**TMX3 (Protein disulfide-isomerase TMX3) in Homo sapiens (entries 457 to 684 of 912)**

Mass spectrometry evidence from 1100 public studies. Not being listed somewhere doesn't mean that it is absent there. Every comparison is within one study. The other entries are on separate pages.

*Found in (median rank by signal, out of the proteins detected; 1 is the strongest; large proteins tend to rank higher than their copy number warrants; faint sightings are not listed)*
- KG-1a cells; rank 2200 of 6000 (1 study)
- OVCAR-8 cells; rank 2200 of 6000 (3 studies, 1500 to 2900)
- naive pluripotent stem cells; rank 1900 of 4300 (1 study)
- breast cell lines; rank 1400 of 2300 (1 study)
- NCI-H1650 cells; rank 1700 of 3300 (1 study)
- colorectal cancer organoids; rank 2300 of 6300 (2 studies, 1900 to 2600)
- intracellular in epithelial cells (Pseudomonas aeruginosa with Homo sapiens); rank 1900 of 4200 (1 study)
- trophectoderm-like cells; rank 2700 of 8600 (1 study)
- HBEC3-KT cells; rank 2000 of 4600 (1 study)
- skin organoid epidermis; rank 2400 of 7100 (1 study)
- HAP1 cells; rank 2400 of 7100 (10 studies, middle half 2000 to 3300)
- transplanted colon organoids; rank 2000 of 4700 (1 study)
- GSC456 glioblastoma stem cells; rank 2400 of 7000 (1 study)
- TEX cells; rank 2400 of 6800 (1 study)
- RKO cells; rank 2500 of 7100 (4 studies, 1800 to 3100)
- CaOV3 cells; rank 2100 of 5000 (1 study)
- brain; rank 2000 of 4900 (4 studies, 1300 to 2200)
- KYSE-270 cells; rank 2700 of 8300 (1 study)
- olfactory bulb; rank 1700 of 3300 (1 study)
- SK-OV-3 cells; rank 2000 of 4800 (3 studies, 1300 to 2200)
- Hs 766T cells; rank 1500 of 2700 (1 study)
- LS1034 cells; rank 2600 of 7900 (1 study)
- H1299 cells; rank 2500 of 7300 (3 studies, 1600 to 2600)
- neurons; rank 2200 of 5800 (1 study)
- naive T cells; rank 2200 of 5400 (1 study)
- RPMI-8226 cells; rank 2300 of 6200 (2 studies, 1300 to 3300)
- head and neck squamous cell carcinoma tumor; rank 2800 of 9200 (1 study)
- OCI-Ly1 cells; rank 2600 of 7900 (1 study)
- pancreatic duct-like organoids; rank 2100 of 5200 (2 studies, 1400 to 2900)
- cerebellum; rank 1800 of 3800 (3 studies, 1200 to 2700)
- MOLT-4 cells; rank 2300 of 6100 (1 study)
- 92-1 cells; rank 1600 of 2900 (1 study)
- tonsil; rank 2100 of 5000 (1 study)
- sputum; rank 1500 of 2600 (1 study)
- skin; rank 1800 of 3700 (7 studies, 1300 to 3500)
- left ventricle myocardium; rank 1600 of 2700 (2 studies, 1500 to 1600)
- fibroblastic foci; rank 1600 of 2700 (1 study)
- HLE-B3 cells; rank 2100 of 4600 (1 study)
- perirhinal cortex; rank 2100 of 4900 (1 study)
- embryonic stem cells; rank 2700 of 8100 (4 studies, 2200 to 3300)
- induced pluripotent stem cells; rank 2700 of 7800 (13 studies, middle half 2400 to 3300)
- telencephalic organoids; rank 2300 of 5900 (1 study)
- monocyte-derived dendritic cells; rank 1400 of 2100 (1 study)
- meninges; rank 1700 of 3100 (1 study)
- colon submucosa/wall; rank 1700 of 3000 (1 study)
- HCCLM3 cells; rank 2300 of 5800 (1 study)
- ECRF24 cells; rank 1800 of 3300 (1 study)
- SCC-25 cells; rank 1700 of 3300 (1 study)
- retinal pigment epithelium; rank 2600 of 7100 (1 study)
- hippocampal graft (Homo sapiens with Mus musculus); rank 2700 of 7600 (1 study)
- A549 cells (Homo sapiens with Human adenovirus C serotype 5); rank 2300 of 5600 (1 study)
- AC16 cells (Homo sapiens with Severe acute respiratory syndrome coronavirus 2); rank 2000 of 4400 (1 study)
- SNU-423 cells; rank 2500 of 6600 (1 study)
- iPSC-derived dopaminergic neurons; rank 2900 of 8800 (1 study)
- visceral adipose tissue; rank 1500 of 2500 (1 study)
- H460 cells; rank 2100 of 4800 (2 studies, 1800 to 2500)
- A375R cells; rank 2300 of 5600 (1 study)
- DKFZ-BT40 cells; rank 2300 of 5600 (1 study)
- SNU-387 cells; rank 2500 of 6300 (2 studies, 2000 to 2900)
- AGS cells; rank 2300 of 5300 (3 studies, 2100 to 3300)
- HCT-15 cells; rank 2400 of 5900 (2 studies, 1400 to 3300)
- MDA-MB-435 cells; rank 1400 of 2000 (1 study)
- PC-3 and PC-3M cells; rank 1600 of 2600 (1 study)
- pancreatic tumor; rank 2800 of 8200 (2 studies, 1900 to 3700)
- melanoma; rank 2700 of 7300 (3 studies, 2400 to 3000)
- T-REx-293 cells; rank 2600 of 7100 (2 studies, 2400 to 2800)
- intestinal epithelial cell monolayers; rank 2300 of 5500 (1 study)
- 293T cells (Homo sapiens with Severe acute respiratory syndrome coronavirus 2); rank 2700 of 7600 (1 study)
- 293T cells; rank 2700 of 7600 (1 study)
- aortic valve; rank 1900 of 3800 (1 study)
- IGROV1 cells; rank 2300 of 5200 (1 study)
- C-28/I2 cells; rank 2000 of 3800 (1 study)
- LX-2 cells; rank 2700 of 7300 (2 studies, 1300 to 4100)
- dental pulp stem cells; rank 2100 of 4400 (1 study)
- cerebral organoids; rank 2600 of 6800 (5 studies, 1600 to 3000)
- A549 cells (Homo sapiens with Influenza B virus); rank 2300 of 5300 (1 study)
- colon goblet cells; rank 2600 of 6800 (1 study)
- umbilical cord blood; rank 1500 of 2200 (1 study)
- SeAx cells; rank 1900 of 3500 (1 study)
- iris; rank 1700 of 2800 (1 study)
- iPSC-derived podocytes; rank 1900 of 3400 (1 study)
- Huh7 cells (Homo sapiens with Severe acute respiratory syndrome coronavirus 2); rank 2800 of 7600 (1 study)
- jejunal enteroids; rank 2700 of 6700 (1 study)
- 143B cells; rank 2200 of 4500 (1 study)
- left atrium; rank 2400 of 5300 (1 study)
- U1 cells (Homo sapiens with Human immunodeficiency virus 1); rank 2600 of 6400 (1 study)
- SK-BR-3 cells; rank 2400 of 5700 (2 studies, 1400 to 3500)
- craniopharyngioma; rank 2000 of 3600 (1 study)
- liver spheroids; rank 2500 of 5900 (1 study)
- SW480 cells; rank 2800 of 7400 (6 studies, 2100 to 3500)
- stratum corneum; rank 2000 of 3500 (1 study)
- trophoblast stem cells; rank 2400 of 5200 (2 studies, 1700 to 3100)
- infrarenal aorta; rank 1600 of 2300 (1 study)
- HEL cells; rank 2500 of 5500 (1 study)
- CD34+ bone marrow cells; rank 2100 of 4100 (1 study)
- MelJuSo cells; rank 2400 of 5000 (2 studies, 1400 to 3300)
- ACH-3P cells; rank 1700 of 2600 (1 study)
- MO3.13 cells; rank 1900 of 3200 (1 study)
- sonicate fluid; rank 1800 of 2700 (1 study)
- prostate cancer organoids; rank 2800 of 7100 (1 study)
- Caki-1 cells; rank 2000 of 3400 (1 study)
- NB4 cells; rank 2400 of 4900 (2 studies, 2200 to 2500)
- luminal progenitor cells; rank 2600 of 5800 (1 study)
- SW620 cells; rank 2800 of 6800 (3 studies, 2200 to 4100)
- kidney organoids; rank 2200 of 4200 (1 study)
- colon mucosa; rank 2300 of 4600 (2 studies, 1900 to 2700)
- chronic lymphocytic leukemia cells; rank 2100 of 3800 (3 studies, 1900 to 2300)
- HBLAK cells; rank 1700 of 2400 (1 study)
- MDA-MB-468 cells; rank 2800 of 6700 (3 studies, 1200 to 3500)
- MCF-7 cells; rank 3000 of 7600 (12 studies, middle half 2500 to 3300)
- A549 cells (Homo sapiens with Severe acute respiratory syndrome coronavirus 2); rank 2300 of 4500 (3 studies, 2000 to 2800)
- HEK293T cells; rank 2600 of 5800 (31 studies, middle half 2100 to 2900)
- entorhinal cortex; rank 2400 of 4800 (1 study)
- SW1990 cells; rank 2900 of 7000 (1 study)
- OVSAHO cells; rank 2400 of 5000 (1 study)
- HPB-ALL cells; rank 2000 of 3200 (1 study)
- LS180 cells; rank 3600 of 11000 (1 study)
- midbrain organoids; rank 2800 of 6300 (1 study)
- 2102Ep cells; rank 2000 of 3200 (1 study)
- QBI-293 cells; rank 2900 of 7000 (1 study)
- myocardium; rank 1900 of 2800 (1 study)
- LS174T cells; rank 2700 of 6000 (1 study)
- low-grade serous ovarian carcinoma cell lines; rank 2600 of 5500 (1 study)
- KM12SM cells; rank 2900 of 6700 (1 study)
- femoral artery; rank 2100 of 3600 (1 study)
- HepAD38 cells; rank 2300 of 4400 (1 study)
- intrahepatic cholangiocarcinoma cell lines; rank 1800 of 2700 (1 study)
- HEK293T cells (Homo sapiens with Severe acute respiratory syndrome coronavirus 2); rank 2600 of 5200 (1 study)
- H4 neuroglioma cells; rank 2100 of 3500 (1 study)
- NIH:OVCAR-3 cells; rank 2500 of 4900 (1 study)
- CD3+ T cells; rank 2000 of 3100 (1 study)
- diffuse intrinsic pontine glioma cells; rank 2100 of 3300 (1 study)
- right atrium; rank 2600 of 5200 (2 studies, 2500 to 2700)
- hippocampus; rank 2500 of 4800 (3 studies, 2000 to 3000)
- A549-ACE2 cells (Homo sapiens with Severe acute respiratory syndrome coronavirus 2); rank 2700 of 5700 (3 studies, 1500 to 2900)
- KURAMOCHI cells; rank 2600 of 5100 (1 study)
- A1847 cells; rank 2400 of 4400 (1 study)
- SK-N-BE(2) cells (Homo sapiens with Human alphaherpesvirus 3); rank 2700 of 5600 (1 study)
- urinary bladder; rank 2500 of 4600 (1 study)
- Caco-2 cells (Homo sapiens with Severe acute respiratory syndrome coronavirus 2); rank 2900 of 6300 (2 studies, 2800 to 3000)
- iPSC-derived midbrain dopaminergic neurons; rank 3000 of 6800 (2 studies, 2500 to 3500)
- pancreas; rank 2900 of 6300 (2 studies, 2600 to 3200)
- MUTZ-3 cells; rank 2400 of 4200 (1 study)
- temporal lobe; rank 2200 of 3800 (1 study)
- A549-ACE2 cells; rank 2800 of 5700 (3 studies, 1600 to 2900)
- Caco-2 cells; rank 2800 of 5800 (2 studies, 2700 to 2900)
- NALM-6 cells; rank 3300 of 8100 (1 study)
- SK-N-BE(2) cells; rank 3000 of 6600 (2 studies, 2700 to 3200)
- dorsolateral prefrontal cortex; rank 2000 of 2800 (1 study)
- Hep3B2.1-7 cells; rank 3000 of 6600 (1 study)
- OV81.2 cells; rank 3100 of 7200 (1 study)
- NCI-H2030 cells; rank 2800 of 5600 (2 studies, 2000 to 3600)
- high-grade glioma; rank 2500 of 4600 (1 study)
- substantia nigra; rank 2600 of 5000 (2 studies, 1900 to 3400)
- BxPC-3 cells; rank 2200 of 3400 (2 studies, 2100 to 2200)
- induced neurons; rank 3300 of 7600 (3 studies, 1300 to 3300)
- SiHa cells (Homo sapiens with Human papillomavirus type 16); rank 2400 of 3900 (1 study)
- K562 cells; rank 3000 of 6200 (17 studies, middle half 2100 to 3600)
- Burkitt lymphoma tumor; rank 2600 of 4900 (1 study)
- NCI-H292 cells; rank 2900 of 6000 (1 study)
- oral squamous cell carcinoma; rank 2600 of 4600 (1 study)
- pancreatic neuroendocrine neoplasm; rank 3200 of 7000 (1 study)
- MOLT-16 cells; rank 2200 of 3400 (1 study)
- H1975 cells; rank 2100 of 3000 (1 study)
- OECM-1 cells; rank 3100 of 6700 (1 study)
- PNT1A cells; rank 2800 of 5300 (1 study)
- KM12C cells; rank 3200 of 6800 (1 study)
- NCI-H660 cells; rank 3800 of 9500 (1 study)
- paraganglioma; rank 2300 of 3500 (1 study)
- A549-ACE2 cells (Homo sapiens with Severe acute respiratory syndrome-related coronavirus); rank 2900 of 5700 (1 study)
- CA1 region of hippocampus; rank 2800 of 5300 (1 study)
- MDA-MB-415 cells; rank 2500 of 4000 (1 study)
- DAOY cells; rank 3000 of 5900 (2 studies, 1700 to 4300)
- colon; rank 2600 of 4600 (4 studies, 2500 to 2800)
- IMR-32 cells; rank 2200 of 3200 (1 study)
- CD34+ hematopoietic stem/progenitor cells; rank 3300 of 7000 (1 study)
- placental villi (Homo sapiens with Zika virus); rank 2200 of 3200 (1 study)
- BeWo b30 cells; rank 2300 of 3300 (1 study)
- JeKo-1 cells; rank 2900 of 5500 (1 study)
- LNCaP AI cells; rank 3300 of 6700 (1 study)
- liver; rank 2900 of 5000 (8 studies, middle half 2700 to 3300)
- HCT116 cells; rank 3400 of 7200 (13 studies, middle half 3100 to 4100)
- neuroblastoma cells; rank 2500 of 3800 (1 study)
- KM12L4a cells; rank 3100 of 5600 (1 study)
- ileum; rank 2500 of 3500 (1 study)
- D283 Med cells; rank 4100 of 9600 (1 study)
- MD55A3 cells; rank 3600 of 7700 (1 study)
- nasal epithelium ALI culture (Homo sapiens with Severe acute respiratory syndrome coronavirus 2); rank 2700 of 4300 (1 study)
- kidney tubulointerstitium; rank 3500 of 6800 (1 study)
- peripheral blood leukocytes; rank 2700 of 4100 (1 study)
- colorectal adenoma; rank 3100 of 5200 (2 studies, 3000 to 3200)
- exocrine pancreas parenchyma; rank 3400 of 5900 (1 study)
- ovarian clear cell carcinoma cells; rank 3500 of 6100 (1 study)
- KMS-34 cells; rank 3100 of 4700 (1 study)
- brain organoids (Homo sapiens with Oropouche virus); rank 3300 of 5200 (1 study)
- nasal epithelium ALI culture; rank 3000 of 4300 (1 study)
- Flp-In 293 cells; rank 4000 of 7700 (1 study)
- lung adenocarcinoma cells; rank 3900 of 7100 (2 studies, 3800 to 4100)
- T2 cells; rank 3200 of 4700 (1 study)
- hepatocytes; rank 3400 of 5100 (1 study)
- embryoid bodies; rank 4200 of 7200 (1 study)
- intestinal organoid monolayers (Homo sapiens with microbial community); rank 3900 of 6300 (1 study)
- VL-17A cells; rank 3900 of 6100 (1 study)
- pancreatic stroma; rank 3700 of 5300 (1 study)
- GP2d cells; rank 4000 of 6200 (1 study)
- SW1463 cells; rank 4700 of 8600 (1 study)
- jejunal mucosa; rank 4100 of 6400 (1 study)
- SCaBER cells; rank 3800 of 5400 (1 study)
- AsPC-1 cells; rank 4200 of 6700 (1 study)
- 2-cell embryo; rank 4100 of 6100 (1 study)

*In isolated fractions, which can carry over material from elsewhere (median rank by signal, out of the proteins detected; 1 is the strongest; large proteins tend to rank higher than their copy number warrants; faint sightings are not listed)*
- HEK293T cells, REEP5-positive ER membrane vesicles; rank 170 of 3700 (1 study)
- glioblastoma cells, mitochondria-associated membranes; rank 360 of 7500 (1 study)
- HEK293T cells, SEC61b-positive ER membrane vesicles; rank 180 of 1700 (1 study)
- metastatic melanoma tissue, extracellular vesicles; rank 400 of 6000 (1 study)
- fibroblasts, organelles; rank 480 of 6700 (1 study)
- MRC-5 cells, membranes; rank 320 of 2800 (1 study)
- rhabdomyosarcoma cells, membranes; rank 410 of 4500 (1 study)
- myoblasts, membranes; rank 350 of 3000 (1 study)
- fibroblasts, organelles (Homo sapiens with Murine respirovirus); rank 540 of 6700 (1 study)
- fibroblasts, mitochondria; rank 330 of 2300 (1 study)
- SHEP21N cells, membranes; rank 400 of 3200 (1 study)
- A549 cells, early endosomes (Homo sapiens with Influenza A virus); rank 630 of 7400 (1 study)
- MM.1S cells, cell surface; rank 400 of 2900 (1 study)
- fibroblasts, mitochondria-enriched membranes; rank 430 of 3100 (1 study)
- lung adenocarcinoma cell lines, membranes; rank 390 of 2200 (1 study)
- foreskin fibroblasts, cytoplasm; rank 640 of 5900 (1 study)
- trophectoderm stem cells, nanovesicles; rank 390 of 2100 (1 study)
- MOLM-13 cells, mitochondria; rank 390 of 2100 (1 study)